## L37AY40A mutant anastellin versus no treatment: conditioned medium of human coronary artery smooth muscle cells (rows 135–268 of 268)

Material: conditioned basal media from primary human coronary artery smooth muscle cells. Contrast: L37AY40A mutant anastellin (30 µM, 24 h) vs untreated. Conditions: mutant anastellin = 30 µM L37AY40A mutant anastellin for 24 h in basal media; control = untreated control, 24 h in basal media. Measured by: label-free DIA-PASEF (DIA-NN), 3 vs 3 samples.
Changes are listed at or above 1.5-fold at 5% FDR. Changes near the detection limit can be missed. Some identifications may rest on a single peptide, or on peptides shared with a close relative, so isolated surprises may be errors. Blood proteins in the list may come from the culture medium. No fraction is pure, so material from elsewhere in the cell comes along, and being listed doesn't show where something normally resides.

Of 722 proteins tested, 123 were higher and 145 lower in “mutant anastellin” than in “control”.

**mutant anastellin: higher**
gene,protein_name,factor,replicates_agreeing,q
EFEMP1,EGF-containing fibulin-like extracellular matrix protein 1,2.6-fold,3/3,7e-05
COL5A2,Collagen alpha-2(V) chain,2.5-fold,3/3,0.0006
C1S,Complement C1s subcomponent,2.5-fold,3/3,3e-05
NEDD8,Ubiquitin-like protein NEDD8,2.5-fold,3/3,0.004
MAN1A1,"Mannosyl-oligosaccharide 1,2-alpha-mannosidase IA",2.5-fold,3/3,0.0003
TXNDC17,Thioredoxin domain-containing protein 17,2.5-fold,3/3,0.001
EEF1D,Elongation factor 1-delta,2.4-fold,3/3,0.003
NME2/NME2P1/NME1,Nucleoside diphosphate kinase B,2.4-fold,3/3,0.0003
RSU1,Ras suppressor protein 1,2.3-fold,3/3,0.002
STC1,Stanniocalcin-1,2.3-fold,3/3,0.0007
NPC2,NPC intracellular cholesterol transporter 2,2.3-fold,3/3,0.0002
NRCAM,Neuronal cell adhesion molecule,2.2-fold,3/3,0.05
COL6A1,Collagen alpha-1(VI) chain,2.2-fold,3/3,2e-05
DDTL/DDT,D-dopachrome decarboxylase-like protein,2.2-fold,3/3,0.01
SERPINF1,Pigment epithelium-derived factor,2.2-fold,3/3,0.0001
PAPPA,Pappalysin-1,2.2-fold,3/3,0.0001
B4GALT1,"Beta-1,4-galactosyltransferase 1",2.2-fold,3/3,0.001
DNASE2,Deoxyribonuclease-2-alpha,2.2-fold,3/3,0.005
TAGLN,Transgelin,2.1-fold,3/3,0.002
VASN,Vasorin,2.1-fold,3/3,0.005
INHBA,Inhibin beta A chain,2.1-fold,3/3,0.01
PFN1,Profilin-1,2.1-fold,3/3,0.0003
FKBP1A,Peptidyl-prolyl cis-trans isomerase FKBP1A,2.1-fold,3/3,0.03
NUCB1,Nucleobindin-1,2-fold,3/3,0.03
BTD,Biotinidase,2-fold,3/3,0.008
CLN5,Bis(monoacylglycero)phosphate synthase CLN5,1.9-fold,3/3,0.04
ALDOA,Fructose-bisphosphate aldolase A,1.9-fold,3/3,0.0003
PGM3,Phosphoacetylglucosamine mutase,1.8-fold,3/3,0.04
PLOD2,"Procollagen-lysine,2-oxoglutarate 5-dioxygenase 2",1.8-fold,3/3,0.006
ARHGDIA,Rho GDP-dissociation inhibitor 1,1.8-fold,3/3,0.006
MANF,Mesencephalic astrocyte-derived neurotrophic factor,1.8-fold,3/3,0.04
MMP3,Stromelysin-1,1.8-fold,3/3,0.0003
CTSZ,Cathepsin Z,1.8-fold,3/3,0.02
SERPINB6,Serpin B6,1.8-fold,3/3,0.003
SH3BGRL,Adapter SH3BGRL,1.8-fold,3/3,0.005
MMP2,72 kDa type IV collagenase,1.8-fold,3/3,0.0006
MRC2,C-type mannose receptor 2,1.8-fold,3/3,0.02
PARK7,Parkinson disease protein 7,1.8-fold,3/3,0.002
UBE2V2/UBE2V1,Ubiquitin-conjugating enzyme E2 variant 2,1.8-fold,3/3,0.01
RNASET2,Ribonuclease T2,1.7-fold,3/3,0.03
SERPINE1,Plasminogen activator inhibitor 1,1.7-fold,3/3,0.02
HARS1/HARS2,"Histidine--tRNA ligase, cytoplasmic",1.7-fold,3/3,0.02
PGAM1,Phosphoglycerate mutase 1,1.7-fold,3/3,0.008
GPX3,Glutathione peroxidase 3,1.7-fold,3/3,0.02
MANBA,Beta-mannosidase,1.7-fold,3/3,0.02
GNS,N-acetylglucosamine-6-sulfatase,1.7-fold,3/3,0.01
FBLN5,Fibulin-5,1.7-fold,3/3,0.005
LGALS3BP,Galectin-3-binding protein,1.6-fold,3/3,0.002
EFEMP2,EGF-containing fibulin-like extracellular matrix protein 2,1.6-fold,3/3,0.03
LAMA2,Laminin subunit alpha-2,1.6-fold,3/3,0.03
PTGDS,Prostaglandin-H2 D-isomerase,1.6-fold,3/3,0.03
WDR1,WD repeat-containing protein 1,1.6-fold,3/3,0.002
CALM1/CALM2/CALM3,Calmodulin-1,1.6-fold,3/3,0.002
CHI3L1,Chitinase-3-like protein 1,1.6-fold,3/3,0.04
HSPA13,Heat shock 70 kDa protein 13,1.6-fold,3/3,0.02
UBE2D2/UBE2D3,Ubiquitin-conjugating enzyme E2 D2,1.6-fold,3/3,0.03
TAGLN2,Transgelin-2,1.6-fold,3/3,0.005
GSN,Gelsolin,1.6-fold,3/3,0.004
AP2A1,AP-2 complex subunit alpha-1,1.6-fold,3/3,0.03
MYDGF,Myeloid-derived growth factor,1.6-fold,3/3,0.02
LIF,Leukemia inhibitory factor,1.6-fold,3/3,0.04
FBLN1,Fibulin-1,1.5-fold,3/3,0.02
GGH,Gamma-glutamyl hydrolase,1.5-fold,3/3,0.006
CTSB,Cathepsin B,1.5-fold,3/3,0.005
PGLS,6-phosphogluconolactonase,1.5-fold,3/3,0.02

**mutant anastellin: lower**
symbol,protein,factor,replicates_agreeing,q
CTNNA1,Catenin alpha-1,2.6-fold,3/3,0.02
ACTA2/POTEKP/ACTG1/…,"Actin, aortic smooth muscle",2.5-fold,3/3,4e-05
GNB1,Guanine nucleotide-binding protein G(I)/G(S)/G(T) subunit beta-1,2.5-fold,3/3,0.009
MFGE8,Lactadherin,2.4-fold,3/3,0.003
NRP1,Neuropilin-1,2.4-fold,3/3,0.02
P4HA1,Prolyl 4-hydroxylase subunit alpha-1,2.4-fold,3/3,0.01
ANXA5,Annexin A5,2.3-fold,3/3,0.0002
STOM,Stomatin,2.3-fold,3/3,0.005
KPNB1,Importin subunit beta-1,2.2-fold,3/3,0.005
CD82,CD82 antigen,2.2-fold,3/3,0.03
CLIC1,Chloride intracellular channel protein 1,2.2-fold,3/3,0.003
PHB2,Prohibitin-2,2.2-fold,3/3,0.03
PTMA,Prothymosin alpha,2.2-fold,3/3,0.005
H2AC18/H2AC12/H2AC6/…,Histone H2A type 2-A,2.2-fold,3/3,0.02
CDCP1,CUB domain-containing protein 1,2.2-fold,2/2,0.02
RPS3,Small ribosomal subunit protein uS3,2.1-fold,3/3,0.002
ACTG1/ACTB,"Actin, cytoplasmic 2",2.1-fold,3/3,6e-05
SDCBP,Syntenin-1,2.1-fold,3/3,0.006
CSF1,Macrophage colony-stimulating factor 1,2.1-fold,3/3,0.005
COL12A1,Collagen alpha-1(XII) chain,2.1-fold,3/3,0.006
ATP5F1B,"ATP synthase F(1) complex subunit beta, mitochondrial",2.1-fold,3/3,0.02
JUP,Junction plakoglobin,2-fold,3/3,0.04
HSPB1,Heat shock protein beta-1,2-fold,3/3,0.007
ANXA7,Annexin A7,2-fold,2/2,0.02
ITGAV,Integrin alpha-V,2-fold,3/3,0.005
ITGA5,Integrin alpha-5,2-fold,2/2,0.02
PPP2R1B/PPP2R1A,Serine/threonine-protein phosphatase 2A 65 kDa regulatory subunit A beta isoform,2-fold,3/3,0.03
H1-4/H1-2/H1-3,Histone H1.4,2-fold,3/3,0.01
ALDH1A2/ALDH1A3,Retinal dehydrogenase 2,2-fold,3/3,0.01
NT5E,5'-nucleotidase,2-fold,3/3,0.0004
GNB2,Guanine nucleotide-binding protein G(I)/G(S)/G(T) subunit beta-2,2-fold,3/3,0.02
RAB2A/RAB2B,Ras-related protein Rab-2A,1.9-fold,3/3,0.04
SRM,Spermidine synthase,1.9-fold,3/3,0.01
ITGA2,Integrin alpha-2,1.9-fold,3/3,0.002
ITGB1,Integrin beta-1,1.9-fold,3/3,0.0004
PSMA4,Proteasome subunit alpha type-4,1.9-fold,3/3,0.002
NCCRP1,F-box only protein 50,1.9-fold,3/3,0.03
PSMA6,Proteasome subunit alpha type-6,1.9-fold,3/3,0.004
CD59,CD59 glycoprotein,1.8-fold,3/3,0.03
HSP90AB1,Heat shock protein HSP 90-beta,1.8-fold,3/3,0.0008
HSP90AA2P/HSP90AA1/HSP90AB1/…,Heat shock protein HSP 90-alpha A2,1.8-fold,3/3,0.003
RACK1,Small ribosomal subunit protein RACK1,1.8-fold,3/3,0.008
ACLY,ATP-citrate synthase,1.8-fold,3/3,0.04
RPL4,Large ribosomal subunit protein uL4,1.8-fold,3/3,0.03
LAMP1,Lysosome-associated membrane glycoprotein 1,1.7-fold,3/3,0.005
ANPEP,Aminopeptidase N,1.7-fold,3/3,0.01
NPTN,Neuroplastin,1.7-fold,3/3,0.03
EIF6,Eukaryotic translation initiation factor 6,1.7-fold,3/3,0.008
PSMB5,Proteasome subunit beta type-5,1.7-fold,3/3,0.02
RPS27A/UBA52/UBC/…,Ubiquitin-ribosomal protein eS31 fusion protein,1.7-fold,3/3,0.008
ITGA3,Integrin alpha-3,1.7-fold,3/3,0.03
DKK3,Dickkopf-related protein 3,1.7-fold,3/3,0.03
PTX3,Pentraxin-related protein PTX3,1.7-fold,3/3,0.001
CD44,CD44 antigen,1.6-fold,3/3,0.001
PKM,Pyruvate kinase PKM,1.6-fold,3/3,0.005
RAB7A,Ras-related protein Rab-7a,1.6-fold,3/3,0.02
APEH,Acylamino-acid-releasing enzyme,1.6-fold,3/3,0.04
CLIC4,Chloride intracellular channel protein 4,1.6-fold,3/3,0.03
LAMA4,Laminin subunit alpha-4,1.6-fold,3/3,0.003
CALR,Calreticulin,1.6-fold,3/3,0.007
BLMH,Bleomycin hydrolase,1.6-fold,3/3,0.03
FKBP9P1/FKBP9,Putative FK506-binding protein 9-like protein,1.6-fold,3/3,0.04
PTGFRN,Prostaglandin F2 receptor negative regulator,1.6-fold,3/3,0.01
EDIL3,EGF-like repeat and discoidin I-like domain-containing protein 3,1.6-fold,3/3,0.02
UBA1,Ubiquitin-like modifier-activating enzyme 1,1.5-fold,3/3,0.02
CAPNS1,Calpain small subunit 1,1.5-fold,3/3,0.04
AGRN,Agrin,1.5-fold,3/3,0.02
S100A8,Protein S100-A8,1.5-fold,3/3,0.007
EEF1A1P5/EEF1A1,Putative elongation factor 1-alpha-like 3,1.5-fold,3/3,0.007